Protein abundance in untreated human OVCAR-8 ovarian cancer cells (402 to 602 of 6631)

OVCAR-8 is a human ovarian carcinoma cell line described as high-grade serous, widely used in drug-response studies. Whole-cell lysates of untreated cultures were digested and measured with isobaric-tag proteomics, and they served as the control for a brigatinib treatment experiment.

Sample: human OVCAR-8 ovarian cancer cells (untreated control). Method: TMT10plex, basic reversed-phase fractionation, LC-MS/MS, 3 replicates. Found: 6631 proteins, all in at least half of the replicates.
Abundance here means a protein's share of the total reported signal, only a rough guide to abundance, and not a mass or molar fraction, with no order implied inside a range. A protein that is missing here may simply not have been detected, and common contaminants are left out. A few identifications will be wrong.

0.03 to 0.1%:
ACIN1 (Apoptotic chromatin condensation inducer in the nucleus) [Q9UKV3]; ACSL4 (Long-chain-fatty-acid--CoA ligase 4) [O60488]; AFG3L2 (Mitochondrial inner membrane m-AAA protease component AFG3L2) [Q9Y4W6]; AHCY (Adenosylhomocysteinase) [P23526]; AKR1B15/AKR1B1 (Aldo-keto reductase family 1 member B15) [C9JRZ8]; ANXA13/ANXA11 (Annexin A13) [P27216]; APEX1 (DNA repair nuclease/redox regulator APEX1) [P27695]; ARCN1 (Coatomer subunit delta) [P48444]; ARHGEF2 (Rho guanine nucleotide exchange factor 2) [Q92974]; ATIC (Bifunctional purine biosynthesis protein ATIC) [P31939]; ATP1B3 (Sodium/potassium-transporting ATPase subunit beta-3) [P54709]; ATXN2L (Ataxin-2-like protein) [Q8WWM7]; BOD1L1 (Biorientation of chromosomes in cell division protein 1-like 1) [Q8NFC6]; CAMK2G (Calcium/calmodulin-dependent protein kinase type II subunit gamma) [Q13555]; CAND1 (Cullin-associated NEDD8-dissociated protein 1) [Q86VP6]; CBX3 (Chromobox protein homolog 3) [Q13185]; CCAR1 (Cell division cycle and apoptosis regulator protein 1) [Q8IX12]; CD2AP (CD2-associated protein) [Q9Y5K6]; CDC37 (Hsp90 co-chaperone Cdc37) [Q16543]; CDC5L (Cell division cycle 5-like protein) [Q99459]; CEP170P1/CEP170 (Cep170-like protein) [Q96L14]; CFL2 (Cofilin-2) [Q9Y281]; CHCHD3 (MICOS complex subunit MIC19) [Q9NX63]; CIT (Citron Rho-interacting kinase) [O14578]; CKAP2 (Cytoskeleton-associated protein 2) [Q8WWK9]; CLASP1 (CLIP-associating protein 1) [Q7Z460]; CNOT1 (CCR4-NOT transcription complex subunit 1) [A5YKK6]; CPSF1 (Cleavage and polyadenylation specificity factor subunit 1) [Q10570]; CSDE1 (Cold shock domain-containing protein E1) [O75534]; CTNNBL1 (Beta-catenin-like protein 1) [Q8WYA6].
CTTN (Src substrate cortactin) [Q14247]; CUL4A (Cullin-4A) [Q13619]; CYRIA/CYRIB (CYFIP-related Rac1 interactor A) [Q9H0Q0]; DARS1 (Aspartate--tRNA ligase, cytoplasmic) [P14868]; DDX17 (Probable ATP-dependent RNA helicase DDX17) [Q92841]; DDX18 (ATP-dependent RNA helicase DDX18) [Q9NVP1]; DDX19A/DDX25 (ATP-dependent RNA helicase DDX19A) [Q9NUU7]; DDX27 (Probable ATP-dependent RNA helicase DDX27) [Q96GQ7]; DDX46 (Probable ATP-dependent RNA helicase DDX46) [Q7L014]; DDX6 (Probable ATP-dependent RNA helicase DDX6) [P26196]; DHX30 (ATP-dependent RNA helicase DHX30) [Q7L2E3]; DIS3 (Exosome complex exonuclease RRP44) [Q9Y2L1]; DKC1 (H/ACA ribonucleoprotein complex subunit DKC1) [O60832]; DNAJA1 (DnaJ homolog subfamily A member 1) [P31689]; DNAJC7 (DnaJ homolog subfamily C member 7) [Q99615]; ECPAS (Proteasome adapter and scaffold protein ECM29) [Q5VYK3]; EEA1 (Early endosome antigen 1) [Q15075]; EIF2A (Eukaryotic translation initiation factor 2A) [Q9BY44]; EIF2S3/EIF2S3B (Eukaryotic translation initiation factor 2 subunit 3) [P41091]; EIF3CL/EIF3C (Eukaryotic translation initiation factor 3 subunit C-like protein) [B5ME19]; EIF3H (Eukaryotic translation initiation factor 3 subunit H) [O15372]; EIF3L (Eukaryotic translation initiation factor 3 subunit L) [Q9Y262]; ESD (S-formylglutathione hydrolase) [P10768]; ETF1 (Eukaryotic peptide chain release factor subunit 1) [P62495]; EXOSC10 (Exosome complex component 10) [Q01780]; F3 (Tissue factor) [P13726]; FARSB (Phenylalanine--tRNA ligase beta subunit) [Q9NSD9]; FERMT2/FERMT1 (Fermitin family homolog 2) [Q96AC1]; FHL2 (Four and a half LIM domains protein 2) [Q14192]; FLII (Protein flightless-1 homolog) [Q13045].
FUBP1 (Far upstream element-binding protein 1) [Q96AE4]; GBF1 (Golgi-specific brefeldin A-resistance guanine nucleotide exchange factor 1) [Q92538]; GCC2 (GRIP and coiled-coil domain-containing protein 2) [Q8IWJ2]; GEMIN5 (Gem-associated protein 5) [Q8TEQ6]; GOLGA4 (Golgin subfamily A member 4) [Q13439]; HARS1 (Histidine--tRNA ligase, cytoplasmic) [P12081]; HECTD1 (E3 ubiquitin-protein ligase HECTD1) [Q9ULT8]; HK1 (Hexokinase-1) [P19367]; HMGA1 (High mobility group protein HMG-I/HMG-Y) [P17096]; HMOX2 (Heme oxygenase 2) [P30519]; HNRNPA0 (Heterogeneous nuclear ribonucleoprotein A0) [Q13151]; HNRNPAB (Heterogeneous nuclear ribonucleoprotein A/B) [Q99729]; HNRNPUL1 (Heterogeneous nuclear ribonucleoprotein U-like protein 1) [Q9BUJ2]; HSPA4L (Heat shock 70 kDa protein 4L) [O95757]; HSPE1 (10 kDa heat shock protein, mitochondrial) [P61604]; IPO7 (Importin-7) [O95373]; ITGB1 (Integrin beta-1) [P05556]; KIF11 (Kinesin-like protein KIF11) [P52732]; KLC1 (Kinesin light chain 1) [Q07866]; KPNA3 (Importin subunit alpha-4) [O00505]; LMNB2 (Lamin-B2) [Q03252]; LMO7 (LIM domain only protein 7) [Q8WWI1]; LUZP1 (Leucine zipper protein 1) [Q86V48]; MCM6 (DNA replication licensing factor MCM6) [Q14566]; MDH1 (Malate dehydrogenase, cytoplasmic) [P40925]; MDH2 (Malate dehydrogenase, mitochondrial) [P40926]; MIA3 (Transport and Golgi organization protein 1 homolog) [Q5JRA6]; MPRIP (Myosin phosphatase Rho-interacting protein) [Q6WCQ1]; MSH2 (DNA mismatch repair protein Msh2) [P43246]; MTREX (Exosome RNA helicase MTR4) [P42285].
NAP1L4 (Nucleosome assembly protein 1-like 4) [Q99733]; NCKAP1 (Nck-associated protein 1) [Q9Y2A7]; NOLC1 (Nucleolar and coiled-body phosphoprotein 1) [Q14978]; NOP2 (28S rRNA (cytosine(4447)-C(5))-methyltransferase) [P46087]; NPEPPSL1/NPEPPS (Puromycin-sensitive aminopeptidase-like protein) [A6NEC2]; NPLOC4 (Nuclear protein localization protein 4 homolog) [Q8TAT6]; NRDC (Nardilysin) [O43847]; NSUN2 (RNA cytosine C(5)-methyltransferase NSUN2) [Q08J23]; NUP205 (Nuclear pore complex protein Nup205) [Q92621]; NUP214 (Nuclear pore complex protein Nup214) [P35658]; NUP50 (Nuclear pore complex protein Nup50) [Q9UKX7]; NUP98 (Nuclear pore complex protein Nup98-Nup96) [P52948]; OGA (Protein O-GlcNAcase) [O60502]; OLA1 (Obg-like ATPase 1) [Q9NTK5]; OSBP (Oxysterol-binding protein 1) [P22059]; PCBP2 (Poly(rC)-binding protein 2) [Q15366]; PCMT1 (Protein-L-isoaspartate(D-aspartate) O-methyltransferase) [P22061]; PFAS (Phosphoribosylformylglycinamidine synthase) [O15067]; PGM2 (Phosphopentomutase) [Q96G03]; PHF3 (PHD finger protein 3) [Q92576]; PHGDH (D-3-phosphoglycerate dehydrogenase) [O43175]; PLCB4 (1-phosphatidylinositol 4,5-bisphosphate phosphodiesterase beta-4) [Q15147]; PNN (Pinin) [Q9H307]; POGLUT3 (Protein O-glucosyltransferase 3) [Q7Z4H8]; POLR2A (DNA-directed RNA polymerase II subunit RPB1) [P24928]; PPP1CA (Serine/threonine-protein phosphatase PP1-alpha catalytic subunit) [P62136]; PPP2R1A (Serine/threonine-protein phosphatase 2A 65 kDa regulatory subunit A alpha isoform) [P30153]; PRDX5 (Peroxiredoxin-5, mitochondrial) [P30044]; PSMA5 (Proteasome subunit alpha type-5) [P28066]; PSMC5 (26S proteasome regulatory subunit 8) [P62195].
PSME1 (Proteasome activator complex subunit 1) [Q06323]; PTPN1 (Tyrosine-protein phosphatase non-receptor type 1) [P18031]; PTPN11 (Tyrosine-protein phosphatase non-receptor type 11) [Q06124]; PXN (Paxillin) [P49023]; PYGB (Glycogen phosphorylase, brain form) [P11216]; RAD50 (DNA repair protein RAD50) [Q92878]; RANBP1/PKIB (Ran-specific GTPase-activating protein) [P43487]; RANGAP1 (Ran GTPase-activating protein 1) [P46060]; RBM10 (RNA-binding protein 10) [P98175]; RBM14 (RNA-binding protein 14) [Q96PK6]; RBM25 (RNA-binding protein 25) [P49756]; RBM8A (RNA-binding protein 8A) [Q9Y5S9]; RDX (Radixin) [P35241]; RHOA (Transforming protein RhoA) [P61586]; RIMS1/BMS1 (Regulating synaptic membrane exocytosis protein 1) [Q86UR5]; ROCK2 (Rho-associated protein kinase 2) [O75116]; RPL12 (Large ribosomal subunit protein uL11) [P30050]; RPL18 (Large ribosomal subunit protein eL18) [Q07020]; RPL23 (Large ribosomal subunit protein uL14) [P62829]; RPL38 (Large ribosomal subunit protein eL38) [P63173]; RPL7A (Large ribosomal subunit protein eL8) [P62424]; RPL9 (Large ribosomal subunit protein uL6) [P32969]; RPLP0/RPLP0P6 (Large ribosomal subunit protein uL10) [P05388]; RPN2 (Dolichyl-diphosphooligosaccharide--protein glycosyltransferase subunit 2) [P04844]; RPS11 (Small ribosomal subunit protein uS17) [P62280]; RPS17 (Small ribosomal subunit protein eS17) [P08708]; RPS6 (Small ribosomal subunit protein eS6) [P62753]; RRM1 (Ribonucleoside-diphosphate reductase large subunit) [P23921]; RUVBL1 (RuvB-like 1) [Q9Y265]; RUVBL2 (RuvB-like 2) [Q9Y230].
SAMM50 (Sorting and assembly machinery component 50 homolog) [Q9Y512]; SART1 (U4/U6.U5 tri-snRNP-associated protein 1) [O43290]; SART3 (Spliceosome associated factor 3, U4/U6 recycling protein) [Q15020]; SCFD1 (Sec1 family domain-containing protein 1) [Q8WVM8]; SCRIB (Protein scribble homolog) [Q14160]; SEPTIN2 (Septin-2) [Q15019]; SLC25A24 (Mitochondrial adenyl nucleotide antiporter SLC25A24) [Q6NUK1]; SLK (STE20-like serine/threonine-protein kinase) [Q9H2G2]; SMARCC2 (SWI/SNF complex subunit SMARCC2) [Q8TAQ2]; SMC2 (Structural maintenance of chromosomes protein 2) [O95347]; SNRPD2 (Small nuclear ribonucleoprotein Sm D2) [P62316]; SOD1 (Superoxide dismutase [Cu-Zn]) [P00441]; SON (Protein SON) [P18583]; SPAG9 (C-Jun-amino-terminal kinase-interacting protein 4) [O60271]; SRP72 (Signal recognition particle subunit SRP72) [O76094]; SRRM2 (Serine/arginine repetitive matrix protein 2) [Q9UQ35]; SSB (Lupus La protein) [P05455]; ST13P4/ST13/ST13P5 (Putative protein FAM10A4) [Q8IZP2]; STMN1/STMN4/STMN3 (Stathmin) [P16949]; STRAP (Serine-threonine kinase receptor-associated protein) [Q9Y3F4]; SUGT1 (Protein SGT1 homolog) [Q9Y2Z0]; SUPT5H (Transcription elongation factor SPT5) [O00267]; TARDBP (TAR DNA-binding protein 43) [Q13148]; TCERG1L/TCERG1 (Transcription elongation regulator 1-like protein) [Q5VWI1]; TFPI2 (Tissue factor pathway inhibitor 2) [P48307]; THRAP3 (Thyroid hormone receptor-associated protein 3) [Q9Y2W1]; TJP2 (Tight junction protein 2) [Q9UDY2]; TNKS1BP1 (182 kDa tankyrase-1-binding protein) [Q9C0C2]; TNPO1 (Transportin-1) [Q92973]; TOP1 (DNA topoisomerase 1) [P11387].
TPX2 (Targeting protein for Xklp2) [Q9ULW0]; TRAP1 (Heat shock protein 75 kDa, mitochondrial) [Q12931]; TRIM25 (E3 ubiquitin/ISG15 ligase TRIM25) [Q14258]; TXLNB/TXLNA (Beta-taxilin) [Q8N3L3]; U2AF2 (Splicing factor U2AF 65 kDa subunit) [P26368]; UBA6 (Ubiquitin-like modifier-activating enzyme 6) [A0AVT1]; UBAP2L (Ubiquitin-associated protein 2-like) [Q14157]; UBR5 (E3 ubiquitin-protein ligase UBR5) [O95071]; UGDH (UDP-glucose 6-dehydrogenase) [O60701]; UPF1 (Regulator of nonsense transcripts 1) [Q92900]; USP9X/USP9Y (Ubiquitin carboxyl-terminal hydrolase 9X) [Q93008]; VAPA (Vesicle-associated membrane protein-associated protein A) [Q9P0L0]; VDAC3 (Non-selective voltage-gated ion channel VDAC3) [Q9Y277]; WDHD1 (WD repeat and HMG-box DNA-binding protein 1) [O75717]; WWC1 (Protein KIBRA) [Q8IX03]; XPO1 (Exportin-1) [O14980]; XRN2 (5'-3' exoribonuclease 2) [Q9H0D6]; YBX1 (Y-box-binding protein 1) [P67809]; YWHAG (14-3-3 protein gamma) [P61981]; ZC3H15 (Zinc finger CCCH domain-containing protein 15) [Q8WU90]; ZFR (Zinc finger RNA-binding protein) [Q96KR1].